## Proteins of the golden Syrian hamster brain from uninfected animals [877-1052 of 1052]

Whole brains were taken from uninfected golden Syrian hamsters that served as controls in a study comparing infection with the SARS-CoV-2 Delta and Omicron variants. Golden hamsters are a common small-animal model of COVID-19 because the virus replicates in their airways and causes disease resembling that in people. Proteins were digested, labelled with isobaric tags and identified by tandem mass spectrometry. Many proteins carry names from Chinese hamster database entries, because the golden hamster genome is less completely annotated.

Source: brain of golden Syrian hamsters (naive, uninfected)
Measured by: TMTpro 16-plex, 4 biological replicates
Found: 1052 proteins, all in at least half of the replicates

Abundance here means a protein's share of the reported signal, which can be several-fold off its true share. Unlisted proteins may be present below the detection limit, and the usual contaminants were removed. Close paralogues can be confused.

877. H671_3g9109, BAG family molecular chaperone regulator 3 [110 ppm]
878. CgPICR_014787, Heterogeneous nuclear ribonucleoproteins A2/B1 [110 ppm]
879. I79_019750, Peroxiredoxin-5 [110 ppm]
880. CgPICR_010720, V-type proton ATPase subunit C [110 ppm]
881. I79_016467, BCL2-associated athanogene 6 [110 ppm]
882. I79_000350, Succinyl-CoA ligase [110 ppm]
883. CgPICR_013745, DMXL2 [110 ppm]
884. I79_003792, Leucine-rich repeat-containing protein 57 [110 ppm]
885. CgPICR_005187 [110 ppm]
886. I79_016055, Methylglutaconyl-CoA hydratase, mitochondrial [110 ppm]
887. Rab5b, small monomeric GTPase [110 ppm]
888. H671_3g9585, Putative synaptic vesicle membrane protein VAT-1-like protein [100 ppm]
889. I79_021855, F-actin-capping protein subunit alpha [100 ppm]
890. Rab1a, small monomeric GTPase [100 ppm]
891. CgPICR_014929, CYC1 [100 ppm]
892. I79_011968, Heat shock 70 kDa protein 4L [100 ppm]
893. Cct5, T-complex protein 1 subunit epsilon [100 ppm]
894. Hpcal1, Hippocalcin-like protein 1 [98 ppm]
895. GNAI2, Guanine nucleotide binding protein alpha inhibiting 2 [98 ppm]
896. LSM8, U6 snRNA-associated Sm-like protein LSm8 [95 ppm]
897. I79_019237, Protein CutA [95 ppm]
898. H671_3g8871, Signal transducing adapter molecule 1 [94 ppm]
899. H671_1g2889, cAMP-dependent protein kinase [94 ppm]
900. I79_011715, V-type proton ATPase subunit a [93 ppm]
901. CgPICR_010067, 40S ribosomal protein S19 [93 ppm]
902. H671_4g12719, Secretory carrier-associated membrane protein [92 ppm]
903. CgPICR_014845 [91 ppm]
904. CgPICR_014961, 60S ribosomal protein L8 [90 ppm]
905. CgPICR_017890, 6-phosphogluconate dehydrogenase, decarboxylating [90 ppm]
906. CgPICR_009017, Dynactin subunit 6 [90 ppm]
907. I79_012406, U1 small nuclear ribonucleoprotein A [89 ppm]
908. I79_011094, Leucine zipper-EF-hand-containing transmembrane protein 1 [88 ppm]
909. CgPICR_006152 [87 ppm]
910. I79_007105, Dystrobrevin alpha [87 ppm]
911. I79_013631, 40S ribosomal protein S10 [86 ppm]
912. CgPICR_005297, Isopentenyl-diphosphate Delta-isomerase [85 ppm]
913. I79_014788, Syntaxin-binding protein 1 [85 ppm]
914. I79_019688, Secretory carrier-associated membrane protein [84 ppm]
915. CgPICR_003865, Annexin [84 ppm]
916. H671_4g13391, Ras-related protein Rab-35-like protein [83 ppm]
917. HK1, Hexokinase [81 ppm]
918. CgPICR_007342, Protein-arginine deiminase [80 ppm]
919. CgPICR_013384, Glutathione transferase [79 ppm]
920. H671_4g12852, GTP-binding nuclear protein Ran [78 ppm]
921. H671_6g15449, Nck-associated protein 1 [78 ppm]
922. CgPICR_008341 [77 ppm]
923. CgPICR_007707 [77 ppm]
924. CgPICR_011017 [75 ppm]
925. CHCR2, Carbonyl reductase (NADPH) [75 ppm]
926. I79_013821, Guanine nucleotide-binding protein subunit alpha-11 [75 ppm]
927. I79_018695, COP9 signalosome complex subunit 6 [74 ppm]
928. CgPICR_016667, [Histone H3]-lysine(4) N-methyltransferase [74 ppm]
929. CgPICR_018643 [72 ppm]
930. I79_005314, Septin-2 [72 ppm]
931. H671_1g4009, RNA transcription, translation and transport factor protein [71 ppm]
932. CgPICR_019795 [71 ppm]
933. I79_009474, Protein FAM114A2 [70 ppm]
934. I79_008461, 3-hydroxyisobutyrate dehydrogenase [70 ppm]
935. CgPICR_018254 [69 ppm]
936. CgPICR_002902, Transcription factor BTF3 [67 ppm]
937. CgPICR_014585 [66 ppm]
938. I79_017373, 5-aminoimidazole-4-carboxamide ribonucleotide formyltransferase [65 ppm]
939. I79_016456, Dimethylargininase [65 ppm]
940. H671_1g3086, LIM domain only protein 7 [65 ppm]
941. CgPICR_006609, Nucleoside-diphosphate kinase [64 ppm]
942. CgPICR_008708, RAB6A [63 ppm]
943. I79_011261, Transformer-2 protein-like beta [63 ppm]
944. I79_009418, Dihydrolipoamide acetyltransferase component of pyruvate dehydrogenase complex [62 ppm]
945. I79_007657, Heme-binding protein 1 [62 ppm]
946. I79_003577, Proteasome subunit alpha type [60 ppm]
947. LOC100752921, Peptidyl-prolyl cis-trans isomerase D [60 ppm]
948. I79_004279, Actin-related protein 2/3 complex subunit 3 [60 ppm]
949. I79_017043, 60S ribosomal protein L27 [58 ppm]
950. I79_001228, 60S acidic ribosomal protein P0 [58 ppm]
951. I79_020407, Ribose-phosphate diphosphokinase [58 ppm]
952. H671_1g1215, Transporter [58 ppm]
953. I79_023696, Glucose 1,6-bisphosphate synthase [57 ppm]
954. I79_020448, COP9 signalosome complex subunit 4 [57 ppm]
955. CgPICR_021140 [57 ppm]
956. CgPICR_003740 [57 ppm]
957. SSB, Sjogren syndrome antigen B [56 ppm]
958. I79_020582, Xaa-Pro aminopeptidase 1 [56 ppm]
959. H671_1g3098, Purine-rich element-binding protein gamma-like protein [55 ppm]
960. I79_000619, Non-specific serine/threonine protein kinase [55 ppm]
961. H671_1g1430, 26S proteasome non-ATPase regulatory subunit 4 [55 ppm]
962. CgPICR_020636, U2 snRNP auxiliary factor large subunit [54 ppm]
963. Nudt16, U8 snoRNA-decapping enzyme [54 ppm]
964. CgPICR_004421, GrpE protein homolog [53 ppm]
965. CgPICR_021440, 40S ribosomal protein S5 [52 ppm]
966. I79_009648, Serine/threonine-protein kinase DCLK1 [52 ppm]
967. H671_4g12094, Aminoacylase-1A-like protein [52 ppm]
968. I79_019267, G-protein-signaling modulator 1 [52 ppm]
969. PC, Pyruvate carboxylase [52 ppm]
970. CgPICR_021533, PNMA-like protein 1 [50 ppm]
971. I79_009717, Hypoxanthine-guanine phosphoribosyltransferase [50 ppm]
972. I79_006835, Poly(RC)-binding protein 3 [49 ppm]
973. I79_012116, Guanine nucleotide-binding protein G(Z) subunit alpha [49 ppm]
974. H671_2g5970, Myosin-9 [49 ppm]
975. H671_5g13702, Myelin expression factor 2 [48 ppm]
976. CgPICR_003543 [48 ppm]
977. I79_002177, Calcium/calmodulin-dependent protein kinase [48 ppm]
978. I79_018294, Protein RUFY3 [48 ppm]
979. H671_5g13746, Complex I-49kD [47 ppm]
980. CgPICR_003443 [47 ppm]
981. CgPICR_002383 [47 ppm]
982. H671_8g19367, Neural cell adhesion molecule L1-like protein [47 ppm]
983. H671_5g14938, Bromodomain adjacent to zinc finger domain protein 1A [47 ppm]
984. H671_21190, NAD-dependent deacetylase sirtuin-2-like protein [47 ppm]
985. CgPICR_003606 [47 ppm]
986. I79_006852, 6-phosphofructokinase [47 ppm]
987. Vps26b, VPS26 retromer complex component B [46 ppm]
988. CgPICR_000308 [46 ppm]
989. H671_5g15004, Calcium-activated neutral proteinase 2 [45 ppm]
990. CgPICR_019265 [44 ppm]
991. Dnajc5, DnaJ homolog subfamily C member 5 [43 ppm]
992. CgPICR_009699, Tubulin alpha chain [43 ppm]
993. H671_4g13015, Propionyl-CoA carboxylase beta chain [43 ppm]
994. CgPICR_007257, Chloride intracellular channel protein [42 ppm]
995. I79_008649, T-complex protein 1 subunit delta [42 ppm]
996. CgPICR_009104, ARF5 [41 ppm]
997. Mtfr1l, Mitochondrial fission regulator [41 ppm]
998. I79_018906, 15-oxoprostaglandin 13-reductase [40 ppm]
999. H671_1g2508, Disintegrin and metalloproteinase domain-containing protein 22 [40 ppm]
1000. H671_xg20015, Heterogeneous nuclear ribonucleoprotein H2 [40 ppm]
1001. CgPICR_004439 [37 ppm]
1002. I79_018870, TAR DNA-binding protein 43 [36 ppm]
1003. I79_015837, Malic enzyme [36 ppm]
1004. UGP2, UTP--glucose-1-phosphate uridylyltransferase [36 ppm]
1005. I79_023046, Guanine deaminase [35 ppm]
1006. H671_4g13289, cAMP-dependent protein kinase type II-beta regulatory subunit-like protein [35 ppm]
1007. I79_010870, Glycine--tRNA ligase [33 ppm]
1008. I79_018768, Retinal dehydrogenase 1 [32 ppm]
1009. H671_5g14782, Heat shock-related protein 2 [31 ppm]
1010. I79_001737, Phosphoribosyl pyrophosphate synthetase-associated protein 2 [31 ppm]
1011. CgPICR_010501 [31 ppm]
1012. GNA13, G protein subunit alpha 13 [30 ppm]
1013. I79_002544, Protein FAM59B [29 ppm]
1014. CgPICR_008717, Phosphodiesterase [29 ppm]
1015. I79_005379, Tropomyosin alpha-1 chain [29 ppm]
1016. H671_1g2858, Glutathione transferase [29 ppm]
1017. I79_023494, Heterogeneous nuclear ribonucleoprotein U-like protein 2 [28 ppm]
1018. CgPICR_001596, Butyryl-CoA dehydrogenase [28 ppm]
1019. I79_022682, Annexin [27 ppm]
1020. H671_7g18578, Importin subunit beta-1 [27 ppm]
1021. I79_013489, Citrate synthase [26 ppm]
1022. I79_006281, Tudor domain-containing protein 7 [26 ppm]
1023. CgPICR_000951, Calcium-transporting ATPase [24 ppm]
1024. H671_4g13318, Talin-2-like protein [23 ppm]
1025. CgPICR_000603, NADH dehydrogenase [ubiquinone] 1 alpha subcomplex subunit 10, mitochondrial [23 ppm]
1026. I79_012649, Exocyst complex component 3-like protein 2 [23 ppm]
1027. CgPICR_006248 [22 ppm]
1028. Sccpdh, Saccharopine dehydrogenase-like oxidoreductase [22 ppm]
1029. CgPICR_017743 [22 ppm]
1030. CgPICR_000673, RAB12 [21 ppm]
1031. I79_010729, Clathrin heavy chain [21 ppm]
1032. I79_011286, Microtubule-associated protein [21 ppm]
1033. CgPICR_009984, Ras-related protein Rap-2 [20 ppm]
1034. Phyhip, Phytanoyl-CoA hydroxylase-interacting protein [19 ppm]
1035. CgPICR_019663, Hsp90 chaperone protein kinase-targeting subunit [18 ppm]
1036. I79_012828, Histone H4 [17 ppm]
1037. I79_000032, WD repeat-containing protein 37 [17 ppm]
1038. I79_020178, Voltage-dependent anion-selective channel protein 1 [17 ppm]
1039. I79_005696, Enhancer of rudimentary homolog [17 ppm]
1040. CgPICR_006492, 40S ribosomal protein S7 [16 ppm]
1041. H671_4g11664, 26S proteasome non-ATPase regulatory subunit 2 [15 ppm]
1042. CgPICR_011116, Histidine--tRNA ligase [15 ppm]
1043. I79_006445, Glutamate receptor [15 ppm]
1044. EIF3A, Eukaryotic translation initiation factor 3 subunit A [15 ppm]
1045. H671_3g11220, Importin-7-like protein [14 ppm]
1046. I79_020107, Hypoxia up-regulated protein 1 [13 ppm]
1047. CgPICR_002139, Dynamin-like 120 kDa protein, form S1 [13 ppm]
1048. I79_005565, Glyceraldehyde-3-phosphate dehydrogenase [13 ppm]
1049. I79_008280, Protein kinase C alpha type [13 ppm]
1050. CgPICR_012922 [12 ppm]
1051. I79_012132, Talin-1 [10 ppm]
1052. CgPICR_007788, MGEA5 [10 ppm]